## Toxoplasma gondii TGGT1_224210 (C2 NT-type domain-containing protein)

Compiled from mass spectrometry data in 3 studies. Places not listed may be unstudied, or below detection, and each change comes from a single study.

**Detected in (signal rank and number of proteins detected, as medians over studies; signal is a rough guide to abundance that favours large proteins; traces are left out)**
* tachyzoites | no. 2400 of 4800 (2 studies, 1800 to 2900)

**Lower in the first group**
* iron depletion (deferoxamine) vs control [Toxoplasma gondii GT1 tachyzoites purified from infected human foreskin fibroblast cultures]: 4.6x (n=3)
* 1% oxygen vs 21% oxygen, in parasites with wild-type TgPRO [Toxoplasma gondii tachyzoites (RH dKU80 background) complemented with TgPRO, grown in human fibroblasts and isolated]: 1.6x (n=3)
* 1% oxygen vs 21% oxygen, in parasites with RNA-binding-deficient TgPRO mutant [Toxoplasma gondii tachyzoites (RH dKU80 background) complemented with TgPRO, grown in human fibroblasts and isolated]: 1.5x (n=3)